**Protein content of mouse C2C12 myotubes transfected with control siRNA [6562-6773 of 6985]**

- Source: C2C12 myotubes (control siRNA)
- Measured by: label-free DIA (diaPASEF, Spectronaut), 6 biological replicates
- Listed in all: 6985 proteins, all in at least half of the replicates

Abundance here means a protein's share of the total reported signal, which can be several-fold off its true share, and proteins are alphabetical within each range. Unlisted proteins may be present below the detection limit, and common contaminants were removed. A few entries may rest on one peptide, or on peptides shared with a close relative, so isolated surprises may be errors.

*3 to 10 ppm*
- 2510002D24Rik Synaptic plasticity regulator PANTS
- Acbd4 Acyl-Coenzyme A-binding domain-containing 4
- Adamtsl5 ADAMTS-like 5
- Aff4 AF4/FMR2 family member 4
- Akap12 A-kinase anchor protein 12
- Amotl2 Angiomotin-like protein 2
- Anks3 Ankyrin repeat and SAM domain-containing protein 3
- Arid4b AT-rich interactive domain-containing protein 4B
- Asap1 Arf-GAP with SH3 domain, ANK repeat and PH domain-containing protein 1
- Asf1a Histone chaperone ASF1A
- Atg2a Autophagy-related protein 2 homolog A
- Aurka Aurora kinase A
- Bhlhe40 Class E basic helix-loop-helix protein 40
- Brd1 Bromodomain-containing protein 1
- Brd9 Bromodomain-containing protein 9
- Btaf1 B-TFIID TATA-box-binding protein-associated factor 1
- C2cd5 C2 domain-containing protein 5
- Ca5b Carbonic anhydrase 5B, mitochondrial
- Cabin1 Calcineurin-binding protein 1
- Carmil1 F-actin-uncapping protein LRRC16A
- Casd1 N-acetylneuraminate (7)9-O-acetyltransferase
- Casp7 Caspase-7
- Cblb E3 ubiquitin-protein ligase CBL-B
- Ccdc136 Coiled-coil domain-containing protein 136
- Ccna2 Cyclin-A2
- Cdan1 Codanin-1
- Cdk5rap1 Mitochondrial tRNA methylthiotransferase CDK5RAP1
- Ces2c Acylcarnitine hydrolase
- Cit Citron Rho-interacting kinase
- Cnep1r1 Nuclear envelope phosphatase-regulatory subunit 1
- Cop1 E3 ubiquitin-protein ligase COP1
- Custos Protein CUSTOS
- Cwf19l1 CWF19-like protein 1
- Desi1 Desumoylating isopeptidase 1
- Dhx33 ATP-dependent RNA helicase DHX33
- Diaph3 Protein diaphanous homolog 3
- Dop1a Protein DOP1A
- Dop1b Protein DOP1B
- Dusp12 Dual specificity protein phosphatase 12
- Efhd1 EF-hand domain-containing protein D1
- Efnb1 Ephrin-B1
- Ell RNA polymerase II elongation factor ELL
- Elp6 Elongator complex protein 6
- Epg5 Ectopic P granules protein 5 homolog
- Etnk1 Ethanolamine kinase 1
- Ezh2 Histone-lysine N-methyltransferase EZH2
- Fam104a Family with sequence similarity 104, member A
- Fam185a Protein FAM185A
- Fbxl18 F-box and leucine-rich repeat protein 18
- Fbxo11 F-box only protein 11
- Fig4 Polyphosphoinositide phosphatase
- Fmn1 Formin-1
- Fndc1 Fibronectin type III domain-containing 1
- Fpgs Folylpolyglutamate synthase, mitochondrial
- Frs2 Fibroblast growth factor receptor substrate 2
- Fsaf1 40S small subunit processome assembly factor 1
- Fuca2 Plasma alpha-L-fucosidase
- Gba2 Non-lysosomal glucosylceramidase
- Gga3 ADP-ribosylation factor-binding protein GGA3
- Gmeb2 Glucocorticoid modulatory element-binding protein 2
- Gon7 EKC/KEOPS complex subunit GON7
- Gorab RAB6-interacting golgin
- Gpatch11 G patch domain-containing protein 11
- Gpx1 Glutathione peroxidase 1
- Gramd1a Protein Aster-A
- Gtf2h1 General transcription factor IIH subunit 1
- Gtf2h4 General transcription factor IIH subunit 4
- Gxylt2 Glucoside xylosyltransferase 2
- Gzf1 GDNF-inducible zinc finger protein 1
- H2-Q10 H-2 class I histocompatibility antigen, Q10 alpha chain
- Haus6 HAUS augmin-like complex, subunit 6
- Hdac4 Histone deacetylase 4
- Hemk1 MTRF1L release factor glutamine methyltransferase
- Hephl1 Ferroxidase HEPHL1
- Hexd Hexosaminidase D
- Hpdl 4-hydroxyphenylpyruvate dioxygenase-like protein
- Igdcc4 Immunoglobulin superfamily DCC subclass member 4
- Incenp Inner centromere protein
- Iqcb1 IQ calmodulin-binding motif-containing protein 1
- Irak1 Interleukin-1 receptor-associated kinase 1
- Irak4 Interleukin-1 receptor-associated kinase 4
- Itga11 Integrin alpha-11
- Kctd17 Potassium channel tetramerisation domain-containing 17
- Kdm4b Lysine-specific demethylase 4B
- Kdm6b Lysine-specific demethylase 6B
- Kdm7a Lysine-specific demethylase 7A
- Kif3a Kinesin-like protein KIF3A
- Klf13 Krueppel-like factor 13
- Klhl21 Kelch-like protein 21
- L1cam Neural cell adhesion molecule L1
- Lims2 LIM and senescent cell antigen-like-containing domain protein 2
- Lipe Hormone-sensitive lipase
- Ltbp2 Latent-transforming growth factor beta-binding protein 2
- Magi3 Membrane-associated guanylate kinase, WW and PDZ domain-containing protein 3
- Map2k5 Dual specificity mitogen-activated protein kinase kinase 5
- Mapk8ip3 C-Jun-amino-terminal kinase-interacting protein 3
- Marchf7 E3 ubiquitin-protein ligase MARCHF7
- Mark4 MAP/microtubule affinity-regulating kinase 4
- Mast3 Microtubule-associated serine/threonine-protein kinase 3
- Maz Myc-associated zinc finger protein
- Med13l Mediator of RNA polymerase II transcription subunit 13-like
- Megf8 Multiple epidermal growth factor-like domains protein 8
- Mettl14 N(6)-adenosine-methyltransferase non-catalytic subunit METTL14
- Mettl21A Protein N-lysine methyltransferase METTL21A
- Mga MAX gene-associated protein
- Mier1 Mesoderm induction early response protein 1
- Mppe1 Metallophosphoesterase 1
- Mrtfa Myocardin-related transcription factor A
- Mtg2 Mitochondrial ribosome-associated GTPase 2
- Mtmr3 Phosphatidylinositol-3,5-bisphosphate 3-phosphatase MTMR3
- Mtmr9 Myotubularin-related protein 9
- Myd88 Myeloid differentiation primary response protein MyD88
- Mylk Myosin light chain kinase, smooth muscle
- Myo19 Unconventional myosin-XIX
- Nbl1 Neuroblastoma suppressor of tumorigenicity 1
- Nectin3 Nectin-3
- Nek3 Serine/threonine-protein kinase Nek3
- Nepro Nucleolus and neural progenitor protein
- Nlgn2/Nlgn1 Neuroligin-2
- Nmnat1 Nicotinamide/nicotinic acid mononucleotide adenylyltransferase 1
- Nphp1 Nephrocystin-1
- Nrde2 Nuclear exosome regulator NRDE2
- Nsd1 Histone-lysine N-methyltransferase, H3 lysine-36 specific
- Nsmce2 E3 SUMO-protein ligase NSE2
- Ntaq1 Protein N-terminal glutamine amidohydrolase
- Ntpcr Cancer-related nucleoside-triphosphatase homolog
- Numbl Numb-like protein
- Ormdl1 ORM1-like protein 1
- Ost4 Dolichyl-diphosphooligosaccharide--protein glycosyltransferase subunit 4
- Parp2 Poly [ADP-ribose] polymerase 2
- Patj InaD-like protein
- Pdcd2l Programmed cell death protein 2-like
- Pdrg1 p53 and DNA damage-regulated protein 1
- Pias1 E3 SUMO-protein ligase PIAS1
- Pias2 E3 SUMO-protein ligase PIAS2
- Pigh Phosphatidylinositol N-acetylglucosaminyltransferase subunit H
- Plaur Urokinase plasminogen activator surface receptor
- Plekha5 Pleckstrin homology domain-containing, family A member 5
- Ppfia4 Protein tyrosine phosphatase, receptor type, f polypeptide (PTPRF),-interacting protein (liprin), alpha 4
- Prelid1 PRELI domain-containing protein 1, mitochondrial
- Proc Vitamin K-dependent protein C
- Prr12 Proline-rich protein 12
- Ptpn13 Tyrosine-protein phosphatase non-receptor type 13
- Pus7l Pseudouridylate synthase PUS7L
- Q8BN57 Protein C3orf33 homolog
- Rabggtb Geranylgeranyl transferase type-2 subunit beta
- Rbm45 RNA-binding protein 45
- Rbm8a2 RNA-binding protein 8A
- Rcbtb1 RCC1 and BTB domain-containing protein 1
- Rdh5 Retinol dehydrogenase 5
- Rfng Beta-1,3-N-acetylglucosaminyltransferase radical fringe
- Rfx3 Transcription factor RFX3
- Ripk2 Receptor-interacting serine/threonine-protein kinase 2
- Rnf34 E3 ubiquitin-protein ligase RNF34
- Rps6ka5 Ribosomal protein S6 kinase alpha-5
- Scai Protein SCAI
- Scarf2 Scavenger receptor class F member 2
- Sdhaf1 Succinate dehydrogenase assembly factor 1, mitochondrial
- Serac1 Protein SERAC1
- Setdb1 Histone-lysine N-methyltransferase SETDB1
- Sfr1 Swi5-dependent recombination DNA repair protein 1 homolog
- Slc1a5 Amino acid transporter
- Slc39a13 Zinc transporter ZIP13
- Slc39a6 Zinc transporter ZIP6
- Smarcal1 SWI/SNF-related matrix-associated actin-dependent regulator of chromatin subfamily A-like protein 1
- Spc25 Kinetochore protein Spc25
- Srpk3 SRSF protein kinase 3
- Ssh2 Protein phosphatase Slingshot homolog 2
- St3gal4 CMP-N-acetylneuraminate-beta-galactosamide-alpha-2,3-sialyltransferase 4
- Stradb STE20-related kinase adapter protein beta
- Syde1 Rho GTPase-activating protein SYDE1
- Synrg Synergin gamma
- Tank TRAF family member-associated NF-kappa-B activator
- Tatdn1 Deoxyribonuclease TATDN1
- TCAIM T-cell activation inhibitor, mitochondrial
- Terf2ip Telomeric repeat-binding factor 2-interacting protein 1
- Tes Testin
- Thada tRNA (32-2'-O)-methyltransferase regulator THADA
- Tigar Fructose-2,6-bisphosphatase TIGAR
- Tkfc Triokinase/FMN cyclase
- Tmem117 Transmembrane protein 117
- Tmem267 Transmembrane protein 267
- Topbp1 DNA topoisomerase 2-binding protein 1
- Trim16 Tripartite motif-containing protein 16
- Trpm4 Transient receptor potential cation channel subfamily M member 4
- Trpm7 Transient receptor potential cation channel subfamily M member 7
- Tshz3 Teashirt homolog 3
- Tssc4 U5 small nuclear ribonucleoprotein TSSC4
- Ttc9c Tetratricopeptide repeat protein 9C
- Ttpal Alpha-tocopherol transfer protein-like
- Tubb1 Tubulin beta-1 chain
- Txndc16 Thioredoxin domain-containing protein 16
- Ubb/Ubc Polyubiquitin-B
- Ubn2 Ubinuclein-2
- Uchl1 Ubiquitin carboxyl-terminal hydrolase isozyme L1
- Usp46 Ubiquitin carboxyl-terminal hydrolase 46
- Usp8 Ubiquitin carboxyl-terminal hydrolase 8
- Utp23 rRNA-processing protein UTP23 homolog
- Wdr55 WD repeat-containing protein 55
- Zcchc9 Zinc finger CCHC domain-containing protein 9
- Zfc3h1 Zinc finger, C3H1-type-containing
- Zfp266 Zinc finger protein 266
- Zfp84 Zinc finger protein 84
- Zfp951 Zinc finger protein 951
- Zkscan3 Zinc finger protein with KRAB and SCAN domains 3
- Znf106 Zinc finger protein 106
- Znf219 Zinc finger protein 219
- Znf385a Zinc finger protein 385A
- Znf609 Zinc finger protein 609
- Znf787 Zinc finger protein 787
- Znrf1 E3 ubiquitin-protein ligase ZNRF1
- Zzef1 Zinc finger ZZ-type and EF-hand domain-containing protein 1